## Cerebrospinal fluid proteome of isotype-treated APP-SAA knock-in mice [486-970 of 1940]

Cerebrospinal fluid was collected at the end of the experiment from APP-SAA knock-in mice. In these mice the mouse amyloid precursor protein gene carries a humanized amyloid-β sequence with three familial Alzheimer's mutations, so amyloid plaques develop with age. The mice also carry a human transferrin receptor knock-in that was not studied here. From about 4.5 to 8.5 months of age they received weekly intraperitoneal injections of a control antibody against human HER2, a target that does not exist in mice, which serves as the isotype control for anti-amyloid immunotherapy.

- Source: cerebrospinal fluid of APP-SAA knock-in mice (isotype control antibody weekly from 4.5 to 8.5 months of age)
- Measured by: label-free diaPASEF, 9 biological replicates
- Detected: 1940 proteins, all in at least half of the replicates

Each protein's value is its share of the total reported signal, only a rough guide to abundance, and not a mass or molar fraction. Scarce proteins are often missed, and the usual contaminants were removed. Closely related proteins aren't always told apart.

Gene	Protein	Amount (ppm)
Mia	Melanoma-derived growth regulatory protein	150
Epdr1	Mammalian ependymin-related protein 1	150
Bsg	Basigin	150
Akr1b1	Aldo-keto reductase family 1 member B1	150
SWISS-PROT:P08779		150
Pdxp	Chronophin	150
Svep1	Sushi, von Willebrand factor type A, EGF and pentraxin domain-containing protein 1	150
Fjx1	Four-jointed box protein 1	150
Igf1	Insulin-like growth factor 1	150
Cntn4	Contactin-4	150
Prcp	Lysosomal Pro-X carboxypeptidase	150
Apoc1	Apolipoprotein C-I	150
Kcne5	Potassium voltage-gated channel subfamily E regulatory beta subunit 5	150
Ywhag	14-3-3 protein gamma	150
Pla2g15	Lysosomal phospholipase A and acyltransferase	150
Htra1	Serine protease HTRA1	140
Armh4	Armadillo-like helical domain-containing protein 4	140
Sorcs1	VPS10 domain-containing receptor SorCS1	140
Igfals	Insulin-like growth factor-binding protein complex acid labile subunit	140
AI182371	Expressed sequence AI182371	140
Sorcs3	VPS10 domain-containing receptor SorCS3	140
Plxnb2	Plexin-B2	140
Pvalb	Parvalbumin alpha	140
Wfikkn2	WAP, Kazal, immunoglobulin, Kunitz and NTR domain-containing protein 2	140
Nid2	Nidogen-2	140
Igkv10-96	Immunoglobulin kappa variable 10-96	140
Serpine2	Glia-derived nexin	140
Galnt1	Polypeptide N-acetylgalactosaminyltransferase 1	140
Lingo1	Leucine-rich repeat and immunoglobulin-like domain-containing nogo receptor-interacting protein 1	140
Pcdhga10	Protocadherin gamma A10	140
Rtn4r	Reticulon-4 receptor	140
Cdh15	Cadherin-15	140
Plin3	Perilipin-3	140
Igsf1	Immunoglobulin superfamily member 1	140
Fuca1	Tissue alpha-L-fucosidase	140
Slc3a2	Amino acid transporter heavy chain SLC3A2	140
Pgm1	Phosphoglucomutase-1	140
Pdgfra	Platelet-derived growth factor receptor alpha	140
Mgat5	Alpha-1,6-mannosylglycoprotein 6-beta-N-acetylglucosaminyltransferase A	140
Skp1	S-phase kinase-associated protein 1	130
Ntng1	Netrin-G1	130
Igkv14-111	Immunoglobulin kappa variable 14-111	130
Ube2v1	Ubiquitin-conjugating enzyme E2 variant 1	130
Camk2a	Calcium/calmodulin-dependent protein kinase type II subunit alpha	130
Pcdh9	Protocadherin 9	130
Sncb	Beta-synuclein	130
Isyna1	Inositol-3-phosphate synthase 1	130
Xylt1	Xylosyltransferase 1	130
Lrrc4	Leucine-rich repeat-containing protein 4	130
H2-Q10	H-2 class I histocompatibility antigen, Q10 alpha chain	130
Alcam	CD166 antigen	130
Nsf	Vesicle-fusing ATPase	130
Tmem132b	Transmembrane protein 132B	130
Susd5	Sushi domain containing 5	120
Avp	Vasopressin-neurophysin 2-copeptin	120
Cmbl	Carboxymethylenebutenolidase homolog	120
Arsa	Arylsulfatase A	120
Dnajc3	DnaJ homolog subfamily C member 3	120
Adamts2	A disintegrin and metalloproteinase with thrombospondin motifs 2	120
Plbd2	Putative phospholipase B-like 2	120
Fgfr3	Fibroblast growth factor receptor 3	120
Fbln2	Fibulin-2	120
Jchain	Immunoglobulin J chain	120
Hp	Haptoglobin	120
Ptprn	Receptor-type tyrosine-protein phosphatase-like N	120
Ctbs	Di-N-acetylchitobiase	120
Ifi30	Gamma-interferon-inducible lysosomal thiol reductase	120
Glrx	Glutaredoxin-1	120
Asah1	Acid ceramidase	120
Cd99l2	CD99 antigen-like protein 2	120
Rtn4rl2	Reticulon-4 receptor-like 2	120
Chst15	Carbohydrate sulfotransferase 15	120
Rab7a	Ras-related protein Rab-7a	120
Eef2	Elongation factor 2	120
Slitrk4	SLIT and NTRK-like protein 4	120
Vwf	von Willebrand factor	110
Acan	Aggrecan core protein	110
Man1a2	Mannosyl-oligosaccharide 1,2-alpha-mannosidase IB	110
Fxyd2	Sodium/potassium-transporting ATPase subunit gamma	110
Cdh5	Cadherin-5	110
Klk8	Kallikrein-8	110
Prkcsh	Glucosidase 2 subunit beta	110
Epha7	Ephrin type-A receptor 7	110
Prdx5	Peroxiredoxin-5, mitochondrial	110
Hsp90ab1	Heat shock protein HSP 90-beta	110
Dnm1	Dynamin-1	110
Ctsh	Pro-cathepsin H	110
Igkv6-13	Immunoglobulin kappa variable 6-13	110
Cd83	CD83 antigen	110
Tafa2	Chemokine-like protein TAFA-2	110
Cpn1	Carboxypeptidase N catalytic chain	110
Bgn	Biglycan	110
Nrn1l	Neuritin-like protein	110
Ctso	Cathepsin O	110
Ighv5-9-1	Immunoglobulin heavy variable 5-9-1	110
Serpina7	Thyroxine-binding globulin	110
Ddb1	DNA damage-binding protein 1	110
Camk2b	Calcium/calmodulin-dependent protein kinase type II subunit beta	110
Prss23	Serine protease 23	110
Hint1	Adenosine 5'-monophosphoramidase HINT1	110
Atox1	Copper transport protein ATOX1	110
Kiaa0319	Dyslexia-associated protein KIAA0319 homolog	110
Sh3bgrl3	SH3 domain-binding glutamic acid-rich-like protein 3	110
Igkv19-93	Immunoglobulin kappa chain variable 19-93	110
Art3	Ecto-ADP-ribosyltransferase 3	110
S100b	Protein S100-B	110
Sema6a	Semaphorin-6A	110
Vim	Vimentin	110
Pcmt1	Protein-L-isoaspartate(D-aspartate) O-methyltransferase	110
Atp1a1	Sodium/potassium-transporting ATPase subunit alpha-1	110
Sod2	Superoxide dismutase [Mn], mitochondrial	100
Scn1b	Sodium channel regulatory subunit beta-1	100
Nenf	Neudesin	100
Hamp	Hepcidin	100
Ppt1	Palmitoyl-protein thioesterase 1	100
Rap1a/Rap1b	Ras-related protein Rap-1A	100
Sort1	Sortilin	100
SWISS-PROT:P02533		100
Rac1	Ras-related C3 botulinum toxin substrate 1	100
Cthrc1	Collagen triple helix repeat-containing protein 1	100
Enpp5	Ectonucleotide pyrophosphatase/phosphodiesterase family member 5	100
Mfap4	Microfibril-associated glycoprotein 4	100
Rad23b	UV excision repair protein RAD23 homolog B	100
Selenbp1	Methanethiol oxidase	100
Pomgnt1	Protein O-linked-mannose beta-1,2-N-acetylglucosaminyltransferase 1	100
Gpr37l1	G-protein coupled receptor 37-like 1	99
Pcdhgc3	Protocadherin gamma C3	99
Lama1	Laminin subunit alpha-1	99
Bdnf	Neurotrophic factor BDNF precursor form	99
Tubb5	Tubulin beta-5 chain	99
Scgb1a1	Uteroglobin	99
Galnt2	Polypeptide N-acetylgalactosaminyltransferase 2	98
Igsf21	Immunoglobulin superfamily member 21	98
P4hb	Protein disulfide-isomerase	98
Proc	Vitamin K-dependent protein C	98
Il6st	Interleukin-6 receptor subunit beta	98
Msln	Mesothelin	97
Iglc1	Immunoglobulin lambda constant 1	97
Gstp1	Glutathione S-transferase P 1	97
Klk6	Kallikrein related-peptidase 6	97
Ret	Proto-oncogene tyrosine-protein kinase receptor Ret	97
Apom	Apolipoprotein M	97
Heph	Hephaestin	96
Sema3a	Semaphorin-3A	96
Ptn	Pleiotrophin	96
Tubb4b	Tubulin beta-4B chain	96
Tgoln1	Trans-Golgi network integral membrane protein 1	96
Vcp	Transitional endoplasmic reticulum ATPase	95
Prep	Prolyl endopeptidase	95
Nptx2	Neuronal pentraxin-2	95
Il18bp	Interleukin-18-binding protein	94
Fabp5	Fatty acid-binding protein 5	94
Pcdhgc5	Pcdhgc5 protein	94
Fgl2	Fibroleukin	94
Adam11	Disintegrin and metalloproteinase domain-containing protein 11	94
Dlk1	Protein delta homolog 1	93
Sirpa	Tyrosine-protein phosphatase non-receptor type substrate 1	93
Slc38a10	Solute carrier family 38 member 10	93
Erbb4	Receptor tyrosine-protein kinase erbB-4	92
Selenom	Selenoprotein M	92
Oxt	Oxytocin-neurophysin 1	92
Tgfb2	Transforming growth factor beta-2 proprotein	92
Calm1/Calm2/Calm3	Calmodulin-1	92
Rnase4	Ribonuclease 4	92
Tmem132c	Transmembrane protein 132C	91
Anxa5	Annexin A5	91
Adprh	ADP-ribosylhydrolase ARH1	90
Serpina10	Protein Z-dependent protease inhibitor	90
Lama4	Laminin subunit alpha-4	90
Dcc	Netrin receptor DCC	90
Impa1	Inositol monophosphatase 1	90
Cd248	Endosialin	90
Ptprg	Receptor-type tyrosine-protein phosphatase gamma	89
Igkv12-44	Immunoglobulin kappa variable 12-44	89
Trem2	Triggering receptor expressed on myeloid cells 2	89
Pgp	Glycerol-3-phosphate phosphatase	88
Slitrk5	SLIT and NTRK-like protein 5	88
Prrt2	Proline-rich transmembrane protein 2	88
Idh1	Isocitrate dehydrogenase [NADP] cytoplasmic	88
Ndrg2	Protein NDRG2	88
Cpd	Carboxypeptidase D	87
Sgce	Epsilon-sarcoglycan	87
Notch2	Neurogenic locus notch homolog protein 2	87
C1ra	Complement C1r-A subcomponent	86
Manf	Mesencephalic astrocyte-derived neurotrophic factor	86
Cntnap2	Contactin-associated protein-like 2	86
Abhd14a	Protein ABHD14A	86
Hk1	Hexokinase-1	86
Adam22	Disintegrin and metalloproteinase domain-containing protein 22	86
Gpc5	Glypican-5	86
Creld1	Protein disulfide isomerase Creld1	85
Atp1b1	Sodium/potassium-transporting ATPase subunit beta-1	85
Ptprs	Receptor-type tyrosine-protein phosphatase S	84
Apon	Apolipoprotein N	84
Megf9	Multiple epidermal growth factor-like domains protein 9	84
Ran	GTP-binding nuclear protein Ran	84
Acp2	Lysosomal acid phosphatase	84
Sqstm1	Sequestosome-1	83
Naaa	N-acylethanolamine-hydrolyzing acid amidase	83
Cntn6	Contactin-6	83
Col6a1	Collagen alpha-1(VI) chain	83
Pygm	Glycogen phosphorylase, muscle form	83
Tnc	Tenascin	83
Esd	S-formylglutathione hydrolase	82
Adamtsl4	ADAMTS-like protein 4	82
Igkv2-137	Immunoglobulin kappa chain variable 2-137	82
Shisa5	Protein shisa-5	82
Lyve1	Lymphatic vessel endothelial hyaluronic acid receptor 1	82
Fat2	Protocadherin Fat 2	81
Dsp	Desmoplakin	81
Rplp2	Large ribosomal subunit protein P2	81
Man1c1	alpha-1,2-Mannosidase	81
Ppib	Peptidyl-prolyl cis-trans isomerase B	81
B3GNT2	N-acetyllactosaminide beta-1,3-N-acetylglucosaminyltransferase 2	81
Lypd6b	Ly6/PLAUR domain-containing protein 6B	80
Fstl5	Follistatin-related protein 5	80
Pcdh10	Protocadherin 10	80
Manba	Beta-mannosidase	80
Bmp1	Bone morphogenetic protein 1	80
Cfhr1	Complement factor H-related 1	80
Ptms	Parathymosin	80
Creg1	Protein CREG1	79
Ucma	Unique cartilage matrix-associated protein	79
Smpd1	Sphingomyelin phosphodiesterase	79
Vasn	Vasorin	79
Tfrc	Transferrin receptor protein 1	78
Kit	Mast/stem cell growth factor receptor Kit	78
Ctsc	Dipeptidyl peptidase 1	78
Igkv12-41	Immunoglobulin kappa chain variable 12-41	78
Galnt13	Polypeptide N-acetylgalactosaminyltransferase 13	78
Man2a1	Alpha-mannosidase 2	78
Siae	Sialate O-acetylesterase	78
Cd109	CD109 antigen	78
Fgfr2	Fibroblast growth factor receptor 2	77
Vcan	Versican core protein	77
Rab11b	Ras-related protein Rab-11B	76
Vip	VIP peptides	76
Cdh1	Cadherin-1	76
Nutf2	Nuclear transport factor 2	76
Gdi2	Rab GDP dissociation inhibitor beta	76
Tmeff1	Tomoregulin-1	76
Plxdc1	Plexin domain-containing protein 1	75
Tmem132e	Transmembrane protein 132E	75
Fuca2	Plasma alpha-L-fucosidase	75
Pcdh8	Protocadherin-8	74
Acyp1	Acylphosphatase-1	74
Smpdl3a	Cyclic GMP-AMP phosphodiesterase SMPDL3A	74
Q3UST5	UPF0764 protein C16orf89 homolog	74
Crip1	Cysteine-rich protein 1	73
Sord	Sorbitol dehydrogenase	72
Acp1	Low molecular weight phosphotyrosine protein phosphatase	72
Adgrl1	Adhesion G protein-coupled receptor L1	72
Mgp	Matrix Gla protein	72
Chst8	Carbohydrate sulfotransferase 8	72
Got1	Aspartate aminotransferase, cytoplasmic	72
C1s1	Complement C1s-1 subcomponent	71
Uchl1	Ubiquitin carboxyl-terminal hydrolase isozyme L1	71
Gnptg	N-acetylglucosamine-1-phosphotransferase subunit gamma	71
Ndst1	Bifunctional heparan sulfate N-deacetylase/N-sulfotransferase 1	71
Lman1	Protein ERGIC-53	71
Nlgn1	Neuroligin-1	71
Vldlr	Very low-density lipoprotein receptor	70
Lrp11	Low-density lipoprotein receptor-related protein 11	70
Ntrk2	BDNF/NT-3 growth factors receptor	70
Pcyox1	Prenylcysteine oxidase 1	70
Rarres2	Retinoic acid receptor responder protein 2	69
Bmp6	Bone morphogenetic protein 6	69
Sdcbp	Syntenin-1	69
Eif3c	Eukaryotic translation initiation factor 3 subunit C	69
Cltc	Clathrin heavy chain 1	69
Pfn2	Profilin-2	69
Arf3/Arf1	ADP-ribosylation factor 3	69
Pcsk6	Proprotein convertase subtilisin/kexin type 6	69
Ddr1	Epithelial discoidin domain-containing receptor 1	68
Fabp4	Fatty acid-binding protein, adipocyte	68
Glul	Glutamine synthetase	68
Emilin1	EMILIN-1	68
Pcdh17	Protocadherin 17	67
Icam5	Intercellular adhesion molecule 5	67
Mt1	Metallothionein-1	67
Abhd14b	Putative protein-lysine deacylase ABHD14B	67
Adgrb3	Adhesion G protein-coupled receptor B3	67
Golm1	Golgi membrane protein 1	66
Abca2	ATP-binding cassette sub-family A member 2	66
Eml2	Echinoderm microtubule-associated protein-like 2	66
Wdr1	WD repeat-containing protein 1	66
Nlgn3	Neuroligin-3	66
Adh5	Alcohol dehydrogenase class-3	66
Arsg	Arylsulfatase G	66
Kmt2d	Histone-lysine N-methyltransferase 2D	65
Wscd1	Sialate:O-sulfotransferase 1	65
Fkbp2	Peptidyl-prolyl cis-trans isomerase FKBP2	65
Dmkn	Dermokine	65
Olfml2a	Olfactomedin-like protein 2A	65
Igkv8-27	Immunoglobulin kappa chain variable 8-27	65
Naxe	NAD(P)H-hydrate epimerase	65
Dpysl2	Dihydropyrimidinase-related protein 2	65
Ptprf	Receptor-type tyrosine-protein phosphatase F	65
Vwc2	Brorin	65
Ywhaq	14-3-3 protein theta	65
Ywhab	14-3-3 protein beta/alpha	64
Ubb/Ubc/Rps27a/…	Polyubiquitin-B	64
Tjp2	Tight junction protein 2	64
Mxra8	Matrix remodeling-associated protein 8	64
Serpinb6	Serpin B6	64
Ecm2	Extracellular matrix protein 2	64
Ptgr2	Prostaglandin reductase 2	64
Asph	Aspartyl/asparaginyl beta-hydroxylase	63
Gpm6a	Neuronal membrane glycoprotein M6-a	63
Mog	Myelin-oligodendrocyte glycoprotein	63
Ephb6	Ephrin type-B receptor 6	63
Aldh7a1	Alpha-aminoadipic semialdehyde dehydrogenase	63
Rab14	Ras-related protein Rab-14	63
Adamts4	A disintegrin and metalloproteinase with thrombospondin motifs 4	62
Cd84	SLAM family member 5	62
Ppt2	Lysosomal thioesterase PPT2	62
Pdia3	Protein disulfide-isomerase A3	62
Cspg4	Chondroitin sulfate proteoglycan 4	62
Rnh1	Ribonuclease inhibitor	62
Ighv6-3	Immunoglobulin heavy variable 6-3	61
Nsun5	28S rRNA (cytosine-C(5))-methyltransferase	61
Ptk7	Inactive tyrosine-protein kinase 7	61
Dnase1	Deoxyribonuclease-1	61
Acvr1b	Activin receptor type-1B	61
Rhoc	Rho-related GTP-binding protein RhoC	61
Col18a1	Collagen alpha-1(XVIII) chain	61
Ccer2	Coiled-coil glutamate-rich protein 2	61
SWISS-PROT:Q86YZ3		61
Tyro3	Tyrosine-protein kinase receptor TYRO3	61
Ctsf	Cathepsin F	60
Ghr	Growth hormone receptor	60
Entpd6	Ectonucleoside triphosphate diphosphohydrolase 6	60
Atp1a2	Sodium/potassium-transporting ATPase subunit alpha-2	60
Vwa7	von Willebrand factor A domain-containing protein 7	60
Nectin1	Nectin-1	60
Cnr1	Cannabinoid receptor 1	60
Ighv1-74	Immunoglobulin heavy variable V1-74	60
Ighg/Ighg2a	Ig gamma-2A chain C region, A allele	59
Gba1	Lysosomal acid glucosylceramidase	59
Dstn	Destrin	59
Cuta	Protein CutA	59
Ntrk3	NT-3 growth factor receptor	59
Sema3f	Semaphorin-3F	59
Lypd1	Ly6/PLAUR domain-containing protein 1	59
Hprt1	Hypoxanthine-guanine phosphoribosyltransferase	58
Rgmb	Repulsive guidance molecule B	58
Wbp2	WW domain-binding protein 2	58
Ptprm	Receptor-type tyrosine-protein phosphatase mu	58
Adgrf5	Adhesion G protein-coupled receptor F5	58
F13b	Coagulation factor XIII B chain	58
Grhpr	Glyoxylate reductase/hydroxypyruvate reductase	57
Naglu	Alpha-N-acetylglucosaminidase	57
Ptprk	Receptor-type tyrosine-protein phosphatase kappa	57
Col5a1	Collagen alpha-1(V) chain	56
Lamb1	Laminin subunit beta-1	56
Plxnb1	Plexin-B1	56
Jam3	Junctional adhesion molecule C	56
Hs6st3	Heparan-sulfate 6-O-sulfotransferase 3	56
Aco1	Cytoplasmic aconitate hydratase	55
St8sia1	Alpha-N-acetylneuraminide alpha-2,8-sialyltransferase	55
Eef1a1	Elongation factor 1-alpha 1	55
Orm2	Alpha-1-acid glycoprotein 2	55
Plod3	Multifunctional procollagen lysine hydroxylase and glycosyltransferase LH3	55
Adgrl3	Adhesion G protein-coupled receptor L3	55
Unc5c	Netrin receptor UNC5C	55
Gmfb	Glia maturation factor beta	55
Acyp2	Acylphosphatase-2	55
Angptl2	Angiopoietin-related protein 2	55
Npepps	Puromycin-sensitive aminopeptidase	54
Cfl2	Cofilin-2	54
Cartpt	Cocaine- and amphetamine-regulated transcript protein	54
Fbn1	Fibrillin-1	54
Sema6b	Semaphorin-6B	54
Pcdhgb2	Protocadherin gamma B2	54
Igha	Immunoglobulin heavy constant alpha	53
Ppp3ca	Protein phosphatase 3 catalytic subunit alpha	53
Efcab14	EF-hand calcium-binding domain-containing protein 14	53
Pcdhga11	Protocadherin gamma A11	53
Cd5l	CD5 antigen-like	53
Mcam	Cell surface glycoprotein MUC18	53
Mdga2	MAM domain-containing glycosylphosphatidylinositol anchor protein 2	53
Papln	Papilin	53
Metrnl	Meteorin-like protein	53
Tafa1	Chemokine-like protein TAFA-1	53
Pgd	6-phosphogluconate dehydrogenase, decarboxylating	52
Hspb1	Heat shock protein beta-1	52
Ppp5c	Serine/threonine-protein phosphatase 5	52
Smoc1	SPARC-related modular calcium-binding protein 1	52
Slitrk3	SLIT and NTRK-like protein 3	52
B4galnt1	Beta-1,4 N-acetylgalactosaminyltransferase 1	52
Pygb	Glycogen phosphorylase, brain form	52
Loxl1	Lysyl oxidase homolog 1	52
Mdga1	MAM domain-containing glycosylphosphatidylinositol anchor protein 1	52
Pcdh7	Protocadherin 7	52
Anp32a	Acidic leucine-rich nuclear phosphoprotein 32 family member A	52
Tpm3-rs7	Tropomyosin 3, related sequence 7	51
Habp2	Factor VII-activating protease	51
Prelp	Prolargin	51
Maneal	Glycoprotein endo-alpha-1,2-mannosidase-like protein	51
Plekhb1	Pleckstrin homology domain-containing family B member 1	51
Podxl2	Podocalyxin-like protein 2	51
Idua	Alpha-L-iduronidase	51
Fam174a	Membrane protein FAM174A	51
C1qtnf4	Complement C1q tumor necrosis factor-related protein 4	51
Dpp3	Dipeptidyl peptidase 3	51
Me1	NADP-dependent malic enzyme	51
Slc39a10	Zinc transporter ZIP10	51
Elfn2	Protein phosphatase 1 regulatory subunit 29	51
Cntn3	Contactin-3	51
Mlec	Malectin	51
Folh1	Glutamate carboxypeptidase 2	51
Col12a1	Collagen alpha-1(XII) chain	50
Cbr1	Carbonyl reductase [NADPH] 1	50
Txndc17	Thioredoxin domain-containing protein 17	50
Hsp90aa1	Heat shock protein HSP 90-alpha	50
Igkv1-135	Immunoglobulin kappa variable 1-135	50
Podn	Podocan	50
Gria2	Glutamate receptor 2	50
Ighv1-76	Immunoglobulin heavy variable 1-76	50
F9	Coagulation factor IX	50
Erp44	Endoplasmic reticulum resident protein 44	50
Fbxo2	F-box only protein 2	49
Endod1	Endonuclease domain-containing 1 protein	49
Thbs2	Thrombospondin-2	49
Amph	Amphiphysin	49
Hspa4	Heat shock 70 kDa protein 4	49
Igkv4-59	Immunoglobulin kappa chain variable 4-70	49
B4galt1	Beta-1,4-galactosyltransferase 1	48
Ddah2	Putative hydrolase DDAH2	48
Cdh10	Cadherin-10	48
Luzp2	Leucine zipper protein 2	48
Unc5b	Netrin receptor UNC5B	48
Rbbp9	Serine hydrolase RBBP9	48
Gpc4	Glypican-4	48
Rab6b	Ras-related protein Rab-6B	48
Pgls	6-phosphogluconolactonase	48
Tnfrsf1a	Tumor necrosis factor receptor superfamily member 1A	47
Akr1a1	Aldo-keto reductase family 1 member A1	47
Sumo2	Small ubiquitin-related modifier 2	47
Enpp6	Glycerophosphocholine cholinephosphodiesterase ENPP6	47
Calb2	Calretinin	47
Apof	Apolipoprotein F	47
Tmem132d	Transmembrane protein 132D	47
Tmeff2	Tomoregulin-2	47
Mrc1	Macrophage mannose receptor 1	47
S100a6	Protein S100-A6	47
Ckm	Creatine kinase M-type	47
Bub1b	Mitotic checkpoint serine/threonine-protein kinase BUB1 beta	47
Nrp2	Neuropilin-2	46
Crym	Ketimine reductase mu-crystallin	46
Mia3	Transport and Golgi organization protein 1 homolog	46
Flrt1	Leucine-rich repeat transmembrane protein FLRT1	46
Lta4h	Leukotriene A-4 hydrolase	46
Itgam	Integrin alpha-M	46
Kazald1	Kazal-type serine protease inhibitor domain-containing protein 1	46
Galnt10	Polypeptide N-acetylgalactosaminyltransferase 10	46
Grp	Gastrin-releasing peptide	46
Albfm1	Albumin superfamily member 1	46
Gla	Alpha-galactosidase A	46
Ighv5-12	Immunoglobulin heavy variable 5-12	46
Taldo1	Transaldolase	46
Col6a3	Collagen, type VI, alpha 3	45
Pcdhac2	Protocadherin alpha C2	45
Pcdha4	Protocadherin alpha-4	45
Mgat3	Beta-1,4-mannosyl-glycoprotein 4-beta-N-acetylglucosaminyltransferase	45
SWISS-PROT:Q7Z794		45
Golm2	Protein GOLM2	45
Phpt1	14 kDa phosphohistidine phosphatase	45
Fcn1	Ficolin-1	45
Crabp2	Cellular retinoic acid-binding protein 2	45
Cpm	Carboxypeptidase M	45
Rab4b	Ras-related protein Rab-4B	45
Vwa1	von Willebrand factor A domain-containing protein 1	45
Efnb1	Ephrin-B1	45
Adam15	Disintegrin and metalloproteinase domain-containing protein 15	45
Dlk2	Protein delta homolog 2	45
Spink1	Serine protease inhibitor Kazal-type 1	45
Galnt18	Polypeptide N-acetylgalactosaminyltransferase 18	44
C4bpa	C4b-binding protein	44
Creld2	Protein disulfide isomerase Creld2	44
Nrp1	Neuropilin-1	44
Clic1	Chloride intracellular channel protein 1	44
Asl	Argininosuccinate lyase	44
Erap1	Endoplasmic reticulum aminopeptidase 1	44
Timp3	Metalloproteinase inhibitor 3	44